## PIBF1 (Progesterone-induced-blocking factor 1) in Homo sapiens

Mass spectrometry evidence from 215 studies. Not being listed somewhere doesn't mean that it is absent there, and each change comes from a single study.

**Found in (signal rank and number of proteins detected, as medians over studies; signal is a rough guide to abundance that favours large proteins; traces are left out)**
pelvis bone marrow  rank 340 of 5500 (1 study)
soleus muscle  rank 730 of 5800 (1 study)
decidua  rank 900 of 1900 (1 study)
cancer cell lines  rank 1800 of 7300 (1 study)
vertebra  rank 1700 of 5700 (1 study)
vertebra bone marrow  rank 1700 of 5400 (1 study)
skeletal muscle fibers  rank 1300 of 3200 (1 study)
OCI-Ly1 cells  rank 2200 of 7900 (1 study)
pelvis  rank 1900 of 5400 (1 study)
heart  rank 1500 of 3200 (2 studies, 990 to 1900)
skull  rank 1700 of 4200 (2 studies, 1200 to 2200)
MO3.13 cells  rank 1100 of 1700 (1 study)
RC-K8 cells  rank 2400 of 7800 (1 study)
HT-1080 cells  rank 2700 of 8500 (2 studies, 2400 to 3000)
TIG-3 cells  rank 2500 of 6700 (1 study)
BT-549 cells  rank 2600 of 7200 (2 studies, 1200 to 3900)
testis  rank 2300 of 5700 (1 study)
hESC-derived organoids  rank 2700 of 7200 (1 study)
LM2 cells  rank 2700 of 7400 (1 study)
mesenchymal stem cells  rank 2700 of 6900 (2 studies, 1500 to 3800)
HEK293T cells  rank 2800 of 7400 (11 studies, middle half 2500 to 4100)
Flp-In T-REx 293 cells  rank 3000 of 8300 (1 study)
giant cell tumor of bone cells  rank 2800 of 7000 (1 study)
THP-1 macrophages  rank 2900 of 7100 (1 study)
Flp-In 293 cells  rank 3000 of 7700 (1 study)
SW1463 cells  rank 3200 of 8600 (1 study)
iPSC-derived cardiomyocytes  rank 3300 of 8600 (2 studies, 3000 to 3500)
1321N1 cells  rank 3700 of 11000 (1 study)
THP-1 macrophages (Homo sapiens with Vaccinia virus)  rank 3100 of 7200 (1 study)
A549-ACE2 cells  rank 2900 of 6300 (1 study)
synovial membrane  rank 3100 of 7000 (1 study)
meninges  rank 2100 of 3100 (1 study)
iPSC-derived midbrain progenitor cells  rank 3000 of 6700 (1 study)
nasal epithelium ALI culture  rank 2500 of 4300 (1 study)
embryoid bodies  rank 3200 of 7200 (1 study)
Mast97 cells  rank 3500 of 8700 (1 study)
bone marrow mesenchymal stem cells  rank 3200 of 7100 (1 study)
nasal epithelium ALI culture (Homo sapiens with Severe acute respiratory syndrome coronavirus 2)  rank 2500 of 4300 (1 study)
SW620 cells  rank 3200 of 6800 (3 studies, 3000 to 5000)
JJN-3 cells  rank 3600 of 8400 (1 study)
LS180 cells  rank 4100 of 11000 (1 study)
NALM-6 cells  rank 3600 of 8100 (1 study)
A375 cells  rank 3400 of 7400 (4 studies, 2400 to 4800)
PANC-1 cells  rank 3600 of 8500 (2 studies, 2700 to 4600)
osteosarcoma cells  rank 3400 of 7100 (1 study)
bone marrow stromal stem cells  rank 2400 of 3700 (1 study)
A549-ACE2 cells (Homo sapiens with Severe acute respiratory syndrome coronavirus 2)  rank 3200 of 6300 (1 study)
osteoblasts  rank 3400 of 7100 (1 study)
NCI-H929 cells  rank 3800 of 8500 (1 study)
A549 cells  rank 3600 of 7400 (6 studies, 3100 to 5500)
HFFF-TERT fibroblasts (Homo sapiens with Vaccinia virus)  rank 3500 of 6900 (2 studies, 2700 to 4200)
HL-60 cells  rank 3200 of 5900 (1 study)
MIA PaCa-2 cells  rank 3900 of 8600 (1 study)
RKO cells  rank 3600 of 7200 (2 studies, 2100 to 5000)
KM12SM cells  rank 3400 of 6700 (1 study)
HFFF-TERT fibroblasts  rank 3500 of 6900 (2 studies, 2700 to 4300)
SK-N-BE(2) cells  rank 3400 of 6000 (1 study)
HCT116 cells  rank 3700 of 7300 (6 studies, 2300 to 4500)
hTERT RPE-1 cells  rank 3900 of 7800 (2 studies, 3800 to 3900)
iPSC-derived astrocytes (Homo sapiens with JC polyomavirus)  rank 3800 of 7600 (1 study)
HFFF-TERT fibroblasts (Homo sapiens with Human betaherpesvirus 5)  rank 3700 of 7000 (2 studies, 3400 to 4000)
HEK293 Flp-In cells  rank 4100 of 8400 (1 study)
MD55A3 cells  rank 3900 of 7700 (1 study)
embryonic stem cells  rank 4300 of 9300 (2 studies, 3500 to 5100)
lung tumor  rank 3700 of 6800 (2 studies, 3300 to 4000)
MDA-MB-468 cells  rank 4600 of 11000 (1 study)
AsPC-1 cells  rank 3700 of 6700 (1 study)
D283 Med cells  rank 4400 of 9600 (1 study)
T-ALL cells  rank 3900 of 7500 (1 study)
MAST109 cells  rank 4200 of 8700 (1 study)
foreskin fibroblasts  rank 3900 of 7200 (1 study)
K562 cells  rank 3900 of 7400 (10 studies, middle half 3200 to 4600)
mesangial cells  rank 3800 of 6800 (1 study)
SH-SY5Y cells  rank 4200 of 8600 (8 studies, middle half 3700 to 5000)
KM12L4a cells  rank 3400 of 5600 (1 study)
COR-L24 cells  rank 4200 of 8500 (1 study)
MFM223 and MDA-MB-231 cells  rank 3900 of 6900 (1 study)
HepG2 cells  rank 4100 of 7700 (2 studies, 3900 to 4200)
iPSC-derived cardioids  rank 3200 of 4600 (1 study)
ARPE-19 cells  rank 4300 of 8300 (1 study)
fibroblasts (Homo sapiens with Murine respirovirus)  rank 4000 of 7300 (1 study)
THP-1 cells  rank 3800 of 6500 (2 studies, 3200 to 4300)
HEK293 cells  rank 4100 of 7700 (15 studies, middle half 3900 to 4800)
U937 cells  rank 3900 of 6800 (2 studies, 3500 to 4400)
articular chondrocytes  rank 4100 of 7200 (1 study)
A549 cells (Homo sapiens with Influenza A virus)  rank 4500 of 8800 (2 studies, 3500 to 5500)
T-REx-293 cells  rank 4500 of 8900 (1 study)
pancreatic cancer cells  rank 3800 of 6300 (1 study)
HaCaT cells (Homo sapiens with Human alphaherpesvirus 1)  rank 3700 of 5800 (1 study)
SEM cells  rank 4400 of 8100 (1 study)
BT-20 cells  rank 4400 of 8100 (1 study)
fibroblasts (Homo sapiens with human cytomegalovirus)  rank 4000 of 6600 (1 study)
Jurkat cells  rank 4300 of 7700 (5 studies, 2000 to 5600)
HaCaT cells  rank 4500 of 8400 (3 studies, 3600 to 6200)
MDA-MB-231 cells  rank 4200 of 7300 (6 studies, 3000 to 5900)
HFFF2 cells (Homo sapiens with Human betaherpesvirus 5)  rank 4000 of 6800 (1 study)
cultured breast cell line  rank 4100 of 6900 (1 study)
colon cancer cells  rank 3900 of 6100 (1 study)
Ishikawa cells  rank 4100 of 6800 (1 study)
CD34+ hematopoietic stem/progenitor cells  rank 4200 of 7000 (1 study)
HT-29 cells  rank 4600 of 8300 (4 studies, 1600 to 6000)
293T cells  rank 4400 of 7600 (1 study)
293T cells (Homo sapiens with Severe acute respiratory syndrome coronavirus 2)  rank 4400 of 7600 (1 study)
cardiac organoids  rank 4100 of 6600 (1 study)
KCNR cells  rank 4800 of 8700 (1 study)
SW1990 cells  rank 4300 of 7000 (1 study)
head and neck squamous cell carcinoma tumor  rank 4900 of 9200 (1 study)
HFFF-TERT fibroblasts (Homo sapiens with human cytomegalovirus)  rank 3900 of 5800 (1 study)
fibroblasts  rank 4400 of 7000 (2 studies, 4000 to 4700)
MM.1S cells  rank 4800 of 8300 (1 study)
dermal microvascular endothelial cells  rank 4300 of 6500 (1 study)
U1 cells (Homo sapiens with Human immunodeficiency virus 1)  rank 4300 of 6400 (1 study)
A431 cells  rank 4800 of 8000 (2 studies, 4700 to 4800)
fibroblasts (Homo sapiens with Human betaherpesvirus 5)  rank 4400 of 6900 (1 study)
HAP1 cells  rank 4700 of 7600 (3 studies, 4600 to 4700)
SW480 cells  rank 4800 of 7900 (5 studies, 3700 to 5200)
WM239A cells  rank 4600 of 7100 (1 study)
kidney tubular epithelial cells  rank 5200 of 9200 (1 study)
SK-MEL-28 cells  rank 5700 of 11000 (1 study)
KM12C cells  rank 4500 of 6800 (1 study)
SUM159PT cells  rank 4600 of 7200 (1 study)
KYSE-270 cells  rank 5000 of 8300 (1 study)
T47D cells  rank 4600 of 6900 (1 study)
AML cells  rank 4500 of 6600 (1 study)
HFFF2 cells  rank 4500 of 6700 (1 study)
NB1 cells  rank 5100 of 8300 (2 studies, 3700 to 6500)
T24 cells  rank 4900 of 7700 (2 studies, 3400 to 6500)
Huh7 cells (Homo sapiens with MERS coronavirus)  rank 4700 of 6900 (1 study)
lentoid bodies  rank 5300 of 8700 (1 study)
IMR-90 cells  rank 5200 of 8500 (1 study)
U2OS cells  rank 5000 of 8000 (1 study)
LPS141 cells  rank 5100 of 8200 (1 study)
SK-MEL-2 cells  rank 5100 of 8000 (1 study)
GP2d cells  rank 4700 of 6700 (1 study)
induced pluripotent stem cells  rank 5100 of 8000 (6 studies, 3100 to 5900)
HMy2.C1R cells  rank 5000 of 7700 (1 study)
Huh7 cells  rank 5000 of 7600 (5 studies, 3600 to 6700)
urothelial cells (Homo sapiens with BK polyomavirus)  rank 5000 of 7500 (1 study)
KBM-7 cells  rank 5000 of 7500 (1 study)
LS1034 cells  rank 5100 of 7900 (1 study)
Huh7 cells (Homo sapiens with Severe acute respiratory syndrome coronavirus 2)  rank 5000 of 7600 (1 study)
CD4+ T cells  rank 5100 of 7700 (1 study)
A2780 cells  rank 5000 of 7300 (1 study)
DLD-1 cells  rank 5200 of 7800 (4 studies, 1700 to 6100)
SK-MEL-147 cells  rank 5200 of 8000 (1 study)
GAMG cells  rank 5100 of 7400 (1 study)
BLM cells  rank 5200 of 7700 (1 study)
A-498 cells  rank 5100 of 7400 (1 study)
urothelial cells  rank 5100 of 7500 (1 study)
renal proximal tubular epithelial cells (Homo sapiens with BK polyomavirus)  rank 5200 of 7500 (1 study)
NCI-H2030 cells  rank 5300 of 7900 (1 study)
MEL202 R625G-DEG cells  rank 5300 of 7900 (1 study)
renal proximal tubular epithelial cells  rank 5200 of 7500 (1 study)
SNU-C5 cells  rank 5400 of 8000 (1 study)
iPSC-derived neuronal cells  rank 5300 of 7600 (1 study)
SNU-C5 cells (Homo sapiens with Escherichia coli)  rank 5900 of 9100 (1 study)
Merkel cell carcinoma xenograft tumor (Homo sapiens with Mus musculus)  rank 6600 of 11000 (1 study)
lymphoma cell lines  rank 6400 of 9100 (1 study)

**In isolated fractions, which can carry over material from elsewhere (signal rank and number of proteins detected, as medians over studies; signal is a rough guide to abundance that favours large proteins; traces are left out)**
KE-37 cells, centrosomes  rank 120 of 3000 (1 study)
RL95-2 cells, extracellular vesicles  rank 350 of 1400 (1 study)
HEK293T cells, microsomes  rank 1700 of 6400 (1 study)

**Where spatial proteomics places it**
centrosome  HEK293 cells
nucleus  NCI-H1975 cells

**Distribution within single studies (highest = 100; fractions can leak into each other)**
BT-549 cells 100, HCC1937 cells 62, HCC1187 cells 46, HCC70 cells 45, down to MCF7 cells 38
CAL-51 cells 100, T47D cells 85, HCC1419 cells 64, SUM149PT cells 63, down to MCF7 cells 47
BT-549 cells 100, HCC1937 cells 94, MDA-MB-231 cells 90, MDA-MB-468 cells 72, down to HCC2157 cells 45
COR-L24 cells 100, KYSE-270 cells 51, SU.86.86 cells 31, TT cells 14
HEK293T cells 100, HCT116 cells 72, RPE1 cells 65, U2OS cells 36
fractions of HEK293T cells: microsomes 100, REEP5-positive ER membrane vesicles 68, whole 52
fractions of HEK293T cells: microsomes 100, SEC61b-positive ER membrane vesicles 39, whole 37

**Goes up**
human HEK293T cells | MLN4924 (2 µM, 24 h) vs DMSO | 1.5× (n=3)
human HEK293T cells | chronic heat stress 39 °C for 1 day vs 37 °C, wild type | 1.7× (n=3)
human HEK293T cells | chronic heat stress 39 °C for 4 days vs 37 °C, wild type | 1.6× (n=3)
human HEK293T cells | chronic heat stress 39 °C for 4 days vs 37 °C, Hsp90α knockout | 1.6× (n=3)
human HEK293T cells | MG132 vs DMSO in complete medium | 3.6× (n=4)
human HEK293T cells | MLN4924 vs DMSO in complete medium | 2× (n=4)
human HEK293T cells | MG132 vs DMSO in cysteine-free medium | 2.3× (n=4)
human HFFF-TERT fibroblasts | MG132 (from 2 h after infection) vs no MG132, in vaccinia virus infection at 12 h | 1.4× (n=3)
day-12 induced neurons derived from human H9 embryonic stem cells | ATG12 knockout vs wild type | 1.3× (n=3)
human induced pluripotent stem cells 201B7 vs human dermal fibroblasts HDF1388 in culture | iPSC 201B7 vs parental dermal fibroblasts | 2.7× (n=3)
human K029A melanoma cells | chronic BRAF-inhibitor resistant vs parental, both DMSO-treated | 1.5× (n=3)
lysosomes isolated by Lyso-IP from human K562 CRISPRi cells (total lysosomal extract) | ATP6V1E1 knockdown vs non-targeting control | 1.6× (n=3)
human ReNcell neural stem cells differentiated into neurons | day 8 vs day 0 of neuronal induction, 3D culture | 1.3× (n=2)
full-thickness skin biopsies from leg wounds of healthy older adults | 2 days after wounding vs 1 day after wounding | 1.8× (n=14)
full-thickness skin biopsies from leg wounds of healthy older adults | 7 days after wounding vs 1 day after wounding | 1.6× (n=14)
human SKOV3-IP1 ovarian cancer cells | 500 nM decitabine vs untreated | quantified only in decitabine (n=3)

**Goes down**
human A549 lung epithelial cells | A. baumannii outer membrane vesicles (100 μg/ml, 3 h) vs PBS | 1.4× (n=5)
human CHLA-10 Ewing sarcoma cells with doxycycline-inducible EWSR1-FLI1 shRNA | doxycycline-induced EWSR1-FLI1 knockdown vs untreated | 1.5× (n=3)
cultured human cells | covalent PIN1 inhibitor CL41 vs DMSO | 1.5× (n=2)
cultured human cells | covalent PIN1 inhibitor CL71 vs DMSO | 1.4× (n=2)
laser-microdissected epithelial cells from human fallopian tube lesions and high-grade serous carcinoma | STIL vs FOXJ1-negative epithelium | 1.7× (n=8)
human HCT116 cells | indisulam (24 h) vs DMSO | 2.1× (n=6)
human HEK293 cells | BI03058451 (1 µM, 24 h) vs DMSO | 1.6× (n=3)
human HEK293 cells | cycloheximide (100 µg/ml, 24 h) vs DMSO | 1.4× (n=3)
human HEK293 cells | CC-885 (1 µM, 24 h) vs DMSO | 1.5× (n=3)
human HFFF-TERT telomerase-immortalised foreskin fibroblasts | MVA infection (18 h) vs mock-infected | 1.5× (n=2)
human HFFF-TERT telomerase-immortalised foreskin fibroblasts | MVA infection with cytosine arabinoside (18 h) vs mock-infected | 1.8× (n=2)
proliferative early-passage human IMR90 lung fibroblasts | Inflachromene (5 days) vs untreated | 1.7× (n=3)
induced hepatocytes differentiated from human iPSCs in culture vs human induced pluripotent stem cells | induced hepatocytes vs iPSCs, both control | quantified only in iPSC control (n=5)
human hiPSC-derived Ngn2-induced neurons vs human hiPSCs | Ngn2-induced neurons (18 days) vs hiPSCs | 7.2× (n=2)
H9 human embryonic stem cells differentiating into induced neurons by NGN2 induction | day 1 vs day 0 of neuronal differentiation | 1.8× (n=2)
H9 human embryonic stem cells differentiating into induced neurons by NGN2 induction | day 2 vs day 0 of neuronal differentiation | 1.7× (n=2)
H9 human embryonic stem cells differentiating into induced neurons by NGN2 induction | day 4 vs day 0 of neuronal differentiation | 1.4× (n=2)
H9 human embryonic stem cells differentiating into induced neurons by NGN2 induction | day 6 vs day 0 of neuronal differentiation | 1.6× (n=2); this study has 3 more such comparisons
human iPSC-derived cells carrying doxycycline-inducible NGN2, cultured feeder-free | day 14 of neuronal induction vs undifferentiated iPSCs | 3.5× (n=3)
human KOLF2.1J iPSCs differentiated into neurons in culture | day 7 of neuronal differentiation vs undifferentiated iPSCs | 2.8× (n=5)
human KOLF2.1J iPSCs differentiated into neurons in culture | day 14 of neuronal differentiation vs undifferentiated iPSCs | 3× (n=5)
human KOLF2.1J iPSCs differentiated into neurons in culture | day 21 of neuronal differentiation vs undifferentiated iPSCs | 2.2× (n=5)
human Ff-I01 iPSCs differentiated into hepatocyte-like cells in 2D culture | day 4 of differentiation vs day 0 iPSCs | 1.8× (n=2)
human Ff-I01 iPSCs differentiated into hepatocyte-like cells in 2D culture | day 7 of differentiation vs day 0 iPSCs | 1.4× (n=3)
human Ff-I01 iPSCs differentiated into hepatocyte-like cells in 2D culture | day 9 of differentiation vs day 0 iPSCs | 1.5× (n=3)
human Ff-I01 iPSCs differentiated into hepatocyte-like cells in 2D culture | day 11 of differentiation vs day 0 iPSCs | 1.7× (n=3); this study has 3 more such comparisons
human MDA-MB-231 breast cancer cells | palbociclib (7 days) vs DMSO, in serum-containing medium | 1.5× (n=2)
human PaTu-8988T pancreatic cancer cells | 5 uM brequinar (24 h) vs DMSO | 2.1× (n=3)
human RPE1 cells arrested in G1 with palbociclib | palbociclib 6 days vs 2 days | 1.4× (n=3)
human RPE1 cells arrested in G1 with palbociclib | palbociclib alone (enlarged) vs palbociclib plus Torin1 for 6 days | 2× (n=3)
human RPE1 cells arrested in G1 with palbociclib | enlarged cells vs contact-inhibited cells, both in palbociclib for 6 days | 1.9× (n=3)
human SEM B-cell acute lymphoblastic leukemia cells carrying an auxin-inducible degron on CTCF | CTCF degradation by IAA (12 h) vs untreated | 1.5× (n=3)
human SEM B-cell acute lymphoblastic leukemia cells carrying an auxin-inducible degron on CTCF | CTCF degradation by IAA (24 h) vs untreated | 1.6× (n=3)
human SEM B-cell acute lymphoblastic leukemia cells carrying an auxin-inducible degron on CTCF | CTCF degradation by IAA (48 h) vs untreated | 1.6× (n=3)
in vitro differentiated human SGBS adipocytes | 10 µM TBBPS vs DMSO (8 days) | 1.8× (n=4)
human SH-SY5Y neuroblastoma cells | retinoic acid then retinoic acid plus TPA in 3% FBS for 6 days vs undifferentiated | 2.1× (n=3)
human SH-SY5Y neuroblastoma cells | differentiation for 10 days vs undifferentiated, wild type | 1.6× (n=3)
human SW1222 colorectal cancer cells | hypoxia vs normoxia, both at pH 6.4 | 1.7× (n=3)
PMA-differentiated human THP-1 macrophages | MVA infection (12 h) vs mock-infected (12 h) | 1.4× (n=2)
PMA-differentiated human THP-1 macrophages | MVA infection with cytosine arabinoside (12 h) vs mock-infected (12 h) | 1.4× (n=2)

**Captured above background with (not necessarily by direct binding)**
streptavidin pull-downs from human cells expressing miniTurbo-OPTN-GFP | biotin labeling vs no biotin, both after bafilomycin A1 pretreatment | 42× (n=4)
streptavidin pull-downs of biotinylated proteins from human HEK293 (Flp-In T-REx) cells expressing PSMA4-miniTurbo vs streptavidin pull-downs of biotinylated proteins from human HEK293 (Flp-In T-REx) cells expressing miniTurbo alone | PSMA4-miniTurbo pull-down vs miniTurbo-only control pull-down, both untreated | 2× (n=4)
streptavidin pull-downs of biotinylated proteins from human HEK293 Flp-In cells expressing TurboID-RNF10 vs streptavidin pull-downs of biotinylated proteins from human HEK293 Flp-In cells expressing TurboID-eGFP | TurboID-RNF10 (24 h) pull-down vs TurboID-eGFP (6 h induction) pull-down | 3.8× (n=3)
anti-HA pull-downs from human HEK293T cells | HA-GABARAP-L2 WT pull-down vs HA-only control | quantified only in GABARAP-L2 WT (n=3)
anti-HA pull-downs from human HEK293T cells | HA-GABARAP-L2 S87/88A pull-down vs HA-only control | quantified only in S87/88A (n=3)
anti-HA pull-downs from human HEK293T cells | HA-GABARAP-L2 S87/88D pull-down vs HA-only control | quantified only in S87/88D (n=3)
miniTurbo streptavidin pull-downs from human HEK293T cells | miniTurbo-LRRK2 pull-down vs miniTurbo tag alone | 4× (n=8)
WEL028 probe streptavidin pull-downs from human HL-60 cells differentiated towards macrophages with PMA (16 nM, 48 h) | WEL028 (1 µM, 48 h) probe pull-down vs DMSO vehicle, FES S700C knock-in | quantified only in S700C WEL028 (n=3)
anti-MFN2 immunoprecipitations from human MShef11 embryonic stem cells vs anti-IgG control immunoprecipitations from human MShef11 embryonic stem cells | MFN2 pull-down vs IgG control pull-down, in wild-type cells | 2.1× (n=3)
APEX2 proximity-labelling streptavidin pull-downs from human U2OS Flp-In T-REx cells expressing mitochondria-anchored FRB-FIS1 | APEX2-ULK1-K46I vs APEX2 alone, both tethered to mitochondria | 3.6× (n=3)

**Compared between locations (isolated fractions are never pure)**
Homo sapiens A549 cells | late vs early endosomes, infected without amphotericin B | 1.7× higher (n=3)
laser-microdissected epithelial cells from human fallopian tube lesions and high-grade serous carcinoma | FOXJ1-positive vs FOXJ1-negative epithelium | 2.5× higher (n=25)
human HEK293T cells expressing cleavable epitope-tagged REEP5 | microsomes vs cell lysate | 1.9× higher (n=3)
human HEK293T cells expressing cleavable epitope-tagged SEC61b | microsomes vs cell lysate | 2.5× higher (n=3)